## Tb927.10.2020 hexokinase, Trypanosoma brucei [Tb927.10.2020:mRNA-p1]

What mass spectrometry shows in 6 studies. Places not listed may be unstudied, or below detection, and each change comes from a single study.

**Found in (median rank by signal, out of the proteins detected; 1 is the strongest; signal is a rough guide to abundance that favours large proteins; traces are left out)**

• cultured cells [rank 58 of 3700 (4 studies, 17 to 470)]
• bloodstream form [rank 180 of 3900 (1 study)]

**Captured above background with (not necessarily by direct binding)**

• streptavidin pull-downs from Trypanosoma brucei bloodstream forms; CARP3-BirA* proximity labelling vs control: 3.4-fold (n=3)
• anti-mNeonGreen pull-downs from cryomilled Trypanosoma brucei cells; TbTOM1-mNeonGreen pull-down vs mNeonGreen alone: 12-fold (n=2)